**TG 18:0_19:0_18:2**

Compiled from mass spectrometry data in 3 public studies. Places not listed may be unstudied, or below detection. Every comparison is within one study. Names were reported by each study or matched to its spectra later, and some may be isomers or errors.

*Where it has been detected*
white adipose tissue (Homo sapiens) — 1 study
brown adipose tissue (Mus musculus) — 1 study
blood serum (Mus musculus) — 1 study